Mus musculus Mgme1 Mitochondrial genome maintenance exonuclease 1

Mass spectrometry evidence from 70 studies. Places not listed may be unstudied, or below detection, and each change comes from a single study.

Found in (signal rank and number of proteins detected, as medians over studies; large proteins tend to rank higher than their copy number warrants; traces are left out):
• MIN6 cells | rank 2700 of 8300 (1 study)
• retinal progenitor cells | rank 2500 of 4700 (1 study)
• Hepa 1-6 cells | rank 2900 of 6100 (2 studies, 2500 to 3300)
• CGR8 cells | rank 2900 of 6000 (1 study)
• hepatoma cells | rank 3600 of 8600 (1 study)
• fetal liver HSPCs | rank 2400 of 3800 (1 study)
• morula | rank 2600 of 4300 (2 studies, 1700 to 3500)
• liver | rank 3800 of 8600 (4 studies, 2400 to 5500)
• Pfa1 cells | rank 2600 of 4100 (1 study)
• Th2 cells | rank 3500 of 7200 (1 study)
• kidney medullary cells | rank 2700 of 4200 (1 study)
• E0771 cells | rank 3300 of 6000 (1 study)
• embryonic stem cells | rank 3500 of 6600 (10 studies, middle half 3000 to 3600)
• B cells | rank 3700 of 7500 (1 study)
• bone marrow inflammatory monocytes | rank 3600 of 6700 (1 study)
• spermatogonia | rank 3400 of 5900 (2 studies, 2400 to 4400)
• cardiomyocytes | rank 3400 of 5800 (2 studies, 3100 to 3600)
• LLC cells | rank 3300 of 5500 (1 study)
• colon epithelium (Mus musculus with Citrobacter rodentium) | rank 3700 of 6300 (1 study)
• mIMCD-3 cells | rank 3200 of 4700 (1 study)
• hepatocytes | rank 4000 of 7100 (2 studies, 3400 to 4600)
• hematopoietic progenitor cells | rank 3900 of 6600 (1 study)
• immortalized bone marrow-derived macrophages | rank 3900 of 6300 (1 study)
• ML-1 cells | rank 4100 of 7000 (1 study)
• spermatocytes | rank 4200 of 7000 (1 study)
• pancreatic epithelial cells | rank 3700 of 5400 (1 study)
• MH22a cells | rank 4000 of 6300 (1 study)
• gastruloids | rank 3800 of 5500 (1 study)
• pluripotent stem cells | rank 4300 of 7000 (1 study)
• microglia | rank 4900 of 8500 (2 studies, 4900 to 5000)
• CD8+ T cells | rank 4700 of 7300 (2 studies, 4600 to 4700)
• BV-2 cells | rank 4700 of 7100 (2 studies, 4300 to 5200)
• lymph node T cells | rank 4700 of 7000 (1 study)
• colon epithelial cells | rank 4900 of 7700 (1 study)
• blood progenitor cells | rank 5200 of 8300 (1 study)
• kidney glomerulus | rank 5400 of 8800 (1 study)
• spinal cord macrophages | rank 5300 of 8400 (1 study)
• posterior presomitic mesoderm | rank 5200 of 7800 (1 study)
• visceral adipose tissue | rank 6100 of 8700 (1 study)

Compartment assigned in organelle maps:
• mitochondrion | E14TG2a cells

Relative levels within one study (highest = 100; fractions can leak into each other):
• fractions of 4T1 cells: motile vesicles 100, blebbisomes 80, 2800 g pellet 11, large extracellular vesicles 5

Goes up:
• activated vs naive, in primary B cells from mouse lymph nodes: quantified only in Activated control (n=3)
• anti-CD40 (40 h) vs naive, in B cells purified from lymph nodes of adult C57BL/6 mice: quantified only in CD40 (n=3)
• anti-CD40 + IL-4 (40 h) vs naive, in B cells purified from lymph nodes of adult C57BL/6 mice: quantified only in CD40 + IL-4 (n=3)
• anti-IgM (40 h) vs naive, in B cells purified from lymph nodes of adult C57BL/6 mice: quantified only in IgM (n=3)
• anti-IgM + anti-CD40 (40 h) vs naive, in B cells purified from lymph nodes of adult C57BL/6 mice: quantified only in IgM + CD40 (n=3); this study has 2 more such comparisons
• CD3/CD28 stimulation for 48 h vs not stimulated, Foxk1 knockout, in CD8+ T cells from wild-type mice: 3.6-fold (n=4)
• LPS (6 h) vs untreated, in MARCKS knockout cells, in immortalized mouse macrophages with CRISPR MARCKS knockout: 24-fold (n=3)
• CCl4 vs olive oil control, in liver of male C57BL/6 mice: 1.3-fold (n=3)
• liver-specific Lonp1 knockout vs wild type, in liver of mice: 2.1-fold (n=3)
• Ndufs4 knockout vs non-targeting control, in allograft tumors of mouse melanoma cells grown in C57BL/6 mice: 1.4-fold (n=4)

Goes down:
• Myc knockout vs control, in splenic follicular B cells from mice, sorted and activated in culture with anti-IgM and IL-4 for 24 h: 13-fold (n=3)
• Compound 27 Elovl1 inhibitor (5 days) vs vehicle, in cytoplasmic fraction of bone marrow cells from INR leukemic mice co-cultured with bone marrow endothelial cells: 2.2-fold (n=3)
• Compound 27 Elovl1 inhibitor (7 days) vs vehicle, in membrane fraction of bone marrow cells from INR leukemic mice co-cultured with bone marrow endothelial cells: 1.8-fold (n=3)
• C. rodentium-attached vs non-attached cells, wild-type infection at 6 dpi, in EpCAM+ colonic epithelial cells sorted from distal colon of C57BL/6 mice: 1.5-fold (n=3)
• C. rodentium-attached vs non-attached cells, CRM12 infection at 6 dpi, in EpCAM+ colonic epithelial cells sorted from distal colon of C57BL/6 mice: 1.3-fold (n=3)
• 72 h vs 0 h, in mouse embryonic stem cell-derived gastruloids: 2-fold (n=3)
• 96 h vs 0 h, in mouse embryonic stem cell-derived gastruloids: 1.9-fold (n=3)
• 120 h vs 0 h, in mouse embryonic stem cell-derived gastruloids: 2.7-fold (n=3)
• differentiated enterocyte-like state (Wnt inhibition with IWP-2) vs crypt-like state (Wnt stimulation with CHIR99021), in mini-gut organoids grown from mouse Lgr5+ intestinal stem cells in Matrigel: 2.8-fold (n=3)
• differentiated (Wnt inhibition, IWP-2) vs crypt-like (Wnt stimulation, CHIR99021), in mini-gut organoids grown in Matrigel from mouse Lgr5+ intestinal stem cells: 2.8-fold (n=3)
• tirapazamine-resistant subline (kept in 5 µM tirapazamine) vs parental line, in mouse MH22a hepatoma cells: 1.4-fold (n=3)
• Pkp2 conditional knockout vs control, in right ventricle of mice: 1.4-fold (n=5)
• early diplotene vs late pachytene spermatocytes, in sorted male germ cells from mouse testis: 3-fold (n=3)

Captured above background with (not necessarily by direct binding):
• double-stranded ISD vs single-stranded ISD DNA, in nucleic acid affinity pull-downs from lysates of mouse RAW 264.7 macrophages: 1700-fold (n=4)

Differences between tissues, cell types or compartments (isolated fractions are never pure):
• MoVes vs small EVs, in extracellular vesicles from mouse 4T1 breast cancer cells: quantified only in MoVes (n=3)
• MoVes vs large EVs, in extracellular vesicles from mouse 4T1 breast cancer cells: 18-fold higher (n=3)